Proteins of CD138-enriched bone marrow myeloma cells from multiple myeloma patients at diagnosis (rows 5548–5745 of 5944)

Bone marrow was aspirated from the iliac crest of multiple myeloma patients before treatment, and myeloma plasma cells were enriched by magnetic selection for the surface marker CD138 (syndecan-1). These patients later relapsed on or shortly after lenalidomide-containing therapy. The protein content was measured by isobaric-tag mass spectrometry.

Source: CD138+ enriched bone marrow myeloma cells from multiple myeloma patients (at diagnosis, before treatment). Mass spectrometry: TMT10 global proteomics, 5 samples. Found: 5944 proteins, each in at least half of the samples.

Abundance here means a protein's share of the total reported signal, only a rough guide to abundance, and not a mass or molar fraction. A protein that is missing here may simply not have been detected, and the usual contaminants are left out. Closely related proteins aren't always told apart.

5548. TBCK, TBC domain-containing protein kinase-like protein [Q8TEA7]	8.7 ppm
5549. SS18L2, SS18-like protein 2 [Q9UHA2]	8.7 ppm
5550. PHAF1, Phagosome assembly factor 1 [Q9BSU1]	8.7 ppm
5551. C4BPA, C4b-binding protein alpha chain [P04003]	8.7 ppm
5552. GIMAP5, GTPase IMAP family member 5 [Q96F15]	8.7 ppm
5553. TUBB2B/TUBB2A, Tubulin beta-2B chain [Q9BVA1]	8.7 ppm
5554. HOOK2, Protein Hook homolog 2 [Q96ED9]	8.7 ppm
5555. GRAP2, GRB2-related adapter protein 2 [O75791]	8.7 ppm
5556. TUBGCP6, Gamma-tubulin complex component 6 [Q96RT7]	8.7 ppm
5557. BRK1, Protein BRICK1 [Q8WUW1]	8.7 ppm
5558. NUDT16, U8 snoRNA-decapping enzyme [Q96DE0]	8.7 ppm
5559. SLC25A37, Mitoferrin-1 [Q9NYZ2]	8.7 ppm
5560. ZNF644, Zinc finger protein 644 [Q9H582]	8.6 ppm
5561. GEMIN7, Gem-associated protein 7 [Q9H840]	8.6 ppm
5562. POLE3, DNA polymerase epsilon subunit 3 [Q9NRF9]	8.6 ppm
5563. PROS1, Vitamin K-dependent protein S [P07225]	8.6 ppm
5564. LILRB5, Leukocyte immunoglobulin-like receptor subfamily B member 5 [O75023]	8.5 ppm
5565. IGKV3D-7/IGKV3-15/IGKV3D-11/…, Immunoglobulin kappa variable 3D-7 [A0A0C4DH55]	8.5 ppm
5566. RNF170, E3 ubiquitin-protein ligase RNF170 [Q96K19]	8.5 ppm
5567. ABCA13, ATP-binding cassette sub-family A member 13 [Q86UQ4]	8.5 ppm
5568. PRR11, Proline-rich protein 11 [Q96HE9]	8.5 ppm
5569. SOX6/SOX5, Transcription factor SOX-6 [P35712]	8.4 ppm
5570. C8orf33, UPF0488 protein C8orf33 [Q9H7E9]	8.4 ppm
5571. MRPL28, Large ribosomal subunit protein bL28m [Q13084]	8.4 ppm
5572. CDK11A, Cyclin-dependent kinase 11A [Q9UQ88]	8.4 ppm
5573. NOP53, Ribosome biogenesis protein NOP53 [Q9NZM5]	8.4 ppm
5574. ZCCHC3, Zinc finger CCHC domain-containing protein 3 [Q9NUD5]	8.3 ppm
5575. RXRB, Retinoic acid receptor RXR-beta [P28702]	8.3 ppm
5576. FRA10AC1, Protein FRA10AC1 [Q70Z53]	8.3 ppm
5577. TAF6L, TAF6-like RNA polymerase II p300/CBP-associated factor-associated factor 65 kDa subunit 6L [Q9Y6J9]	8.3 ppm
5578. APOBEC3A/APOBEC3B, DNA dC->dU-editing enzyme APOBEC-3A [P31941]	8.3 ppm
5579. PRKG1/PRKG2, cGMP-dependent protein kinase 1 [Q13976]	8.2 ppm
5580. TTF2, Transcription termination factor 2 [Q9UNY4]	8.2 ppm
5581. ACAT1 [E9PKF3]	8.2 ppm
5582. MAPK9/MAPK10, Mitogen-activated protein kinase 9 [P45984]	8.2 ppm
5583. RAB28, Ras-related protein Rab-28 [P51157]	8.2 ppm
5584. NUMBL, Numb-like protein [Q9Y6R0]	8.1 ppm
5585. TARBP1, tRNA (guanosine(18)-2'-O)-methyltransferase TARBP1 [Q13395]	8.1 ppm
5586. SPPL2A, Signal peptide peptidase-like 2A [Q8TCT8]	8.1 ppm
5587. IMPACT, Protein IMPACT [Q9P2X3]	8.1 ppm
5588. CXXC5, CXXC-type zinc finger protein 5 [Q7LFL8]	8 ppm
5589. RAB3IL1, Guanine nucleotide exchange factor for Rab-3A [Q8TBN0]	8 ppm
5590. SMIM8, Small integral membrane protein 8 [Q96KF7]	8 ppm
5591. PRPSAP2, Phosphoribosyl pyrophosphate synthase-associated protein 2 [O60256]	7.9 ppm
5592. PPTC7, Protein phosphatase PTC7 homolog [Q8NI37]	7.9 ppm
5593. TANGO2, Transport and Golgi organization protein 2 homolog [Q6ICL3]	7.9 ppm
5594. NME1, Nucleoside diphosphate kinase A [P15531]	7.9 ppm
5595. HERC3/HERC6, Probable E3 ubiquitin-protein ligase HERC3 [Q15034]	7.9 ppm
5596. EMC3, ER membrane protein complex subunit 3 [Q9P0I2]	7.8 ppm
5597. RNASE2, Non-secretory ribonuclease [P10153]	7.8 ppm
5598. PIH1D1, PIH1 domain-containing protein 1 [Q9NWS0]	7.8 ppm
5599. NDRG2, Protein NDRG2 [Q9UN36]	7.8 ppm
5600. ABCG2, Broad substrate specificity ATP-binding cassette transporter ABCG2 [Q9UNQ0]	7.8 ppm
5601. EPDR1, Mammalian ependymin-related protein 1 [Q9UM22]	7.7 ppm
5602. KIFAP3, Kinesin-associated protein 3 [Q92845]	7.6 ppm
5603. DSG2, Desmoglein-2 [Q14126]	7.6 ppm
5604. LSAMP, Limbic system-associated membrane protein [Q13449]	7.6 ppm
5605. RNF138, E3 ubiquitin-protein ligase RNF138 [Q8WVD3]	7.5 ppm
5606. RCOR1, REST corepressor 1 [Q9UKL0]	7.5 ppm
5607. ALAS2, 5-aminolevulinate synthase, erythroid-specific, mitochondrial [P22557]	7.5 ppm
5608. CDK17/CDK16, Cyclin-dependent kinase 17 [Q00537]	7.5 ppm
5609. MTMR2, Phosphatidylinositol-3,5-bisphosphate 3-phosphatase MTMR2 [Q13614]	7.5 ppm
5610. C9orf40, Uncharacterized protein C9orf40 [Q8IXQ3]	7.4 ppm
5611. PNKD, Probable thioesterase PNKD [Q8N490]	7.4 ppm
5612. AZI2, 5-azacytidine-induced protein 2 [Q9H6S1]	7.4 ppm
5613. RAP2A, Ras-related protein Rap-2a [P10114]	7.3 ppm
5614. CSNK2A2, Casein kinase II subunit alpha' [P19784]	7.3 ppm
5615. RBSN, Rabenosyn-5 [Q9H1K0]	7.3 ppm
5616. CWF19L2, CWF19-like protein 2 [Q2TBE0]	7.3 ppm
5617. DNLZ, DNL-type zinc finger protein [Q5SXM8]	7.3 ppm
5618. MBNL2, Muscleblind-like protein 2 [Q5VZF2]	7.2 ppm
5619. F8A1, 40-kDa huntingtin-associated protein [P23610]	7.2 ppm
5620. EOGT, EGF domain-specific O-linked N-acetylglucosamine transferase [Q5NDL2]	7.2 ppm
5621. CKAP2, Cytoskeleton-associated protein 2 [Q8WWK9]	7.2 ppm
5622. RPL7L1, Ribosomal protein uL30-like [Q6DKI1]	7.2 ppm
5623. GLRX5, Glutaredoxin-related protein 5, mitochondrial [Q86SX6]	7.2 ppm
5624. TMEM87B, Transmembrane protein 87B [Q96K49]	7.1 ppm
5625. PLXDC2, Plexin domain-containing protein 2 [Q6UX71]	7.1 ppm
5626. PTPRCAP, Protein tyrosine phosphatase receptor type C-associated protein [Q14761]	7.1 ppm
5627. ZFP36L2, mRNA decay activator protein ZFP36L2 [P47974]	7.1 ppm
5628. NCKAP1, Nck-associated protein 1 [Q9Y2A7]	7 ppm
5629. ADGRG3, Adhesion G protein-coupled receptor G3 [Q86Y34]	7 ppm
5630. ERMP1, Endoplasmic reticulum metallopeptidase 1 [Q7Z2K6]	7 ppm
5631. ARL1, ADP-ribosylation factor-like protein 1 [P40616]	7 ppm
5632. VSIR, V-type immunoglobulin domain-containing suppressor of T-cell activation [Q9H7M9]	7 ppm
5633. MRPL55, Large ribosomal subunit protein mL55 [Q7Z7F7]	7 ppm
5634. RAPGEF1, Rap guanine nucleotide exchange factor 1 [Q13905]	6.9 ppm
5635. GATA1/GATA2, Erythroid transcription factor [P15976]	6.9 ppm
5636. NR2C2AP, Nuclear receptor 2C2-associated protein [Q86WQ0]	6.9 ppm
5637. BCL11A, BCL11 transcription factor A [Q9H165]	6.9 ppm
5638. TCEAL1, Transcription elongation factor A protein-like 1 [Q15170]	6.9 ppm
5639. MNT, Max-binding protein MNT [Q99583]	6.8 ppm
5640. IGF2BP2, Insulin-like growth factor 2 mRNA-binding protein 2 [Q9Y6M1]	6.8 ppm
5641. AFF1, AF4/FMR2 family member 1 [P51825]	6.8 ppm
5642. MED7, Mediator of RNA polymerase II transcription subunit 7 [O43513]	6.7 ppm
5643. DIS3L, DIS3-like exonuclease 1 [Q8TF46]	6.7 ppm
5644. HOXB4/HOXD4/HOXC4/…, Homeobox protein Hox-B4 [P17483]	6.7 ppm
5645. AGAP3, Arf-GAP with GTPase, ANK repeat and PH domain-containing protein 3 [Q96P47]	6.7 ppm
5646. TRIM11, E3 ubiquitin-protein ligase TRIM11 [Q96F44]	6.7 ppm
5647. FYN, Tyrosine-protein kinase Fyn [P06241]	6.7 ppm
5648. MED31, Mediator of RNA polymerase II transcription subunit 31 [Q9Y3C7]	6.7 ppm
5649. PINX1/SOX7, PIN2/TERF1-interacting telomerase inhibitor 1 [Q96BK5]	6.7 ppm
5650. NCDN, Neurochondrin [Q9UBB6]	6.7 ppm
5651. GEMIN8, Gem-associated protein 8 [Q9NWZ8]	6.6 ppm
5652. CD33, Myeloid cell surface antigen CD33 [P20138]	6.6 ppm
5653. LETMD1, LETM1 domain-containing protein 1 [Q6P1Q0]	6.6 ppm
5654. CHTF18, Chromosome transmission fidelity protein 18 homolog [Q8WVB6]	6.6 ppm
5655. VPS37A, Vacuolar protein sorting-associated protein 37A [Q8NEZ2]	6.6 ppm
5656. AGPAT2, 1-acyl-sn-glycerol-3-phosphate acyltransferase beta [O15120]	6.6 ppm
5657. TBC1D10A, TBC1 domain family member 10A [Q9BXI6]	6.6 ppm
5658. CCDC137, Coiled-coil domain-containing protein 137 [Q6PK04]	6.6 ppm
5659. ENDOD1, Endonuclease domain-containing 1 protein [O94919]	6.6 ppm
5660. RAB37, Ras-related protein Rab-37 [Q96AX2]	6.5 ppm
5661. RAB31, Ras-related protein Rab-31 [Q13636]	6.5 ppm
5662. KAT5, Histone acetyltransferase KAT5 [Q92993]	6.5 ppm
5663. DCP1B, mRNA-decapping enzyme 1B [Q8IZD4]	6.4 ppm
5664. MISP3, Uncharacterized protein MISP3 [Q96FF7]	6.4 ppm
5665. SHCBP1, SHC SH2 domain-binding protein 1 [Q8NEM2]	6.4 ppm
5666. VEZF1, Vascular endothelial zinc finger 1 [Q14119]	6.4 ppm
5667. LMCD1, LIM and cysteine-rich domains protein 1 [Q9NZU5]	6.4 ppm
5668. UGGT2, UDP-glucose:glycoprotein glucosyltransferase 2 [Q9NYU1]	6.4 ppm
5669. PAWR, PRKC apoptosis WT1 regulator protein [Q96IZ0]	6.3 ppm
5670. FAR1, Fatty acyl-CoA reductase 1 [Q8WVX9]	6.3 ppm
5671. PAGE1, P antigen family member 1 [O75459]	6.3 ppm
5672. ZNF654, Zinc finger protein 654 [Q8IZM8]	6.3 ppm
5673. MLX, Max-like protein X [Q9UH92]	6.3 ppm
5674. TRAF3, TNF receptor-associated factor 3 [Q13114]	6.2 ppm
5675. HBZ, Hemoglobin subunit zeta [P02008]	6.2 ppm
5676. LONP2, Lon protease homolog 2, peroxisomal [Q86WA8]	6.2 ppm
5677. PTAR1, Protein prenyltransferase alpha subunit repeat-containing protein 1 [Q7Z6K3]	6.2 ppm
5678. DNAJC30, DnaJ homolog subfamily C member 30, mitochondrial [Q96LL9]	6.2 ppm
5679. PDCD2L, Programmed cell death protein 2-like [Q9BRP1]	6.2 ppm
5680. RPS6KA4, Ribosomal protein S6 kinase alpha-4 [O75676]	6.2 ppm
5681. SIGLEC14/SIGLEC5, Sialic acid-binding Ig-like lectin 14 [Q08ET2]	6.2 ppm
5682. MINK1, Misshapen-like kinase 1 [Q8N4C8]	6.2 ppm
5683. ATAD2B, ATPase family AAA domain-containing protein 2B [Q9ULI0]	6.2 ppm
5684. C1QC, Complement C1q subcomponent subunit C [P02747]	6.2 ppm
5685. HAUS6, HAUS augmin-like complex subunit 6 [Q7Z4H7]	6.1 ppm
5686. ELP6, Elongator complex protein 6 [Q0PNE2]	6.1 ppm
5687. ME3, NADP-dependent malic enzyme, mitochondrial [Q16798]	6.1 ppm
5688. FCRL2, Fc receptor-like protein 2 [Q96LA5]	6.1 ppm
5689. PPP3CC, Serine/threonine-protein phosphatase 2B catalytic subunit gamma isoform [P48454]	6.1 ppm
5690. ZBTB11, Zinc finger and BTB domain-containing protein 11 [O95625]	6.1 ppm
5691. IGLV3-19, Immunoglobulin lambda variable 3-19 [P01714]	6.1 ppm
5692. SRD5A3, Polyprenal reductase [Q9H8P0]	6.1 ppm
5693. TLE1/TLE2, Transducin-like enhancer protein 1 [Q04724]	6.1 ppm
5694. FOXO3/FOXO4/FOXO6/…, Forkhead box protein O3 [O43524]	6.1 ppm
5695. KDM5C/KDM5D, Lysine-specific demethylase 5C [P41229]	6.1 ppm
5696. D2HGDH, D-2-hydroxyglutarate dehydrogenase, mitochondrial [Q8N465]	6.1 ppm
5697. DDX3Y, ATP-dependent RNA helicase DDX3Y [O15523]	6 ppm
5698. ITGA5, Integrin alpha-5 [P08648]	6 ppm
5699. GFER, FAD-linked sulfhydryl oxidase ALR [P55789]	6 ppm
5700. STX6, Syntaxin-6 [O43752]	6 ppm
5701. DOHH, Deoxyhypusine hydroxylase [Q9BU89]	6 ppm
5702. IGHV3-7/IGHV3-72/IGHV3-66/…, Immunoglobulin heavy variable 3-7 [P01780]	6 ppm
5703. AGFG2, Arf-GAP domain and FG repeat-containing protein 2 [O95081]	6 ppm
5704. PANK2, Pantothenate kinase 2, mitochondrial [Q9BZ23]	5.9 ppm
5705. STEEP1, STING ER exit protein [Q9H5V9]	5.9 ppm
5706. BNIP2, BCL2/adenovirus E1B 19 kDa protein-interacting protein 2 [Q12982]	5.9 ppm
5707. CEP152, Centrosomal protein of 152 kDa [O94986]	5.9 ppm
5708. TIPIN, TIMELESS-interacting protein [Q9BVW5]	5.8 ppm
5709. TMX4, Thioredoxin-related transmembrane protein 4 [Q9H1E5]	5.8 ppm
5710. DSCC1, Sister chromatid cohesion protein DCC1 [Q9BVC3]	5.8 ppm
5711. ACD, Adrenocortical dysplasia protein homolog [Q96AP0]	5.8 ppm
5712. MEAK7, MTOR-associated protein MEAK7 [Q6P9B6]	5.8 ppm
5713. REXO1, RNA exonuclease 1 homolog [Q8N1G1]	5.8 ppm
5714. CTU1, Cytoplasmic tRNA 2-thiolation protein 1 [Q7Z7A3]	5.8 ppm
5715. TRIM38, E3 ubiquitin-protein ligase TRIM38 [O00635]	5.7 ppm
5716. ZNF574, Zinc finger protein 574 [Q6ZN55]	5.7 ppm
5717. DROSHA, Ribonuclease 3 [Q9NRR4]	5.7 ppm
5718. ASRGL1, Isoaspartyl peptidase/L-asparaginase [Q7L266]	5.7 ppm
5719. POP4, Ribonuclease P protein subunit p29 [O95707]	5.7 ppm
5720. CLK3, Dual specificity protein kinase CLK3 [P49761]	5.6 ppm
5721. EPC1, Enhancer of polycomb homolog 1 [Q9H2F5]	5.6 ppm
5722. LXN, Latexin [Q9BS40]	5.6 ppm
5723. MINDY1, Ubiquitin carboxyl-terminal hydrolase MINDY-1 [Q8N5J2]	5.6 ppm
5724. FAHD2B, Oxaloacetate tautomerase FAHD2B, mitochondrial [Q6P2I3]	5.6 ppm
5725. SPAG5, Sperm-associated antigen 5 [Q96R06]	5.6 ppm
5726. CASP2, Caspase-2 [P42575]	5.6 ppm
5727. COA4, Cytochrome c oxidase assembly factor 4 homolog, mitochondrial [Q9NYJ1]	5.6 ppm
5728. CHD9, Chromodomain-helicase-DNA-binding protein 9 [Q3L8U1]	5.6 ppm
5729. KPNA3, Importin subunit alpha-4 [O00505]	5.6 ppm
5730. NCKIPSD, NCK-interacting protein with SH3 domain [Q9NZQ3]	5.6 ppm
5731. WWC3, Protein WWC3 [Q9ULE0]	5.6 ppm
5732. MEFV, Pyrin [O15553]	5.5 ppm
5733. ZNHIT2, Zinc finger HIT domain-containing protein 2 [Q9UHR6]	5.5 ppm
5734. HPS3, BLOC-2 complex member HPS3 [Q969F9]	5.5 ppm
5735. UBQLN2, Ubiquilin-2 [Q9UHD9]	5.5 ppm
5736. TMEM106B, Transmembrane protein 106B [Q9NUM4]	5.5 ppm
5737. MTA3, Metastasis-associated protein MTA3 [Q9BTC8]	5.5 ppm
5738. R3HCC1, R3H and coiled-coil domain-containing protein 1 [Q9Y3T6]	5.5 ppm
5739. HLA-DRA/HLA-DQA2, HLA class II histocompatibility antigen, DR alpha chain [P01903]	5.4 ppm
5740. PHACTR2, Phosphatase and actin regulator 2 [O75167]	5.4 ppm
5741. BSCL2, Seipin [Q96G97]	5.4 ppm
5742. RALGAPA2, Ral GTPase-activating protein subunit alpha-2 [Q2PPJ7]	5.4 ppm
5743. STAT4, Signal transducer and activator of transcription 4 [Q14765]	5.4 ppm
5744. GCFC2, Intron Large complex component GCFC2 [P16383]	5.4 ppm
5745. AGPAT1, 1-acyl-sn-glycerol-3-phosphate acyltransferase alpha [Q99943]	5.3 ppm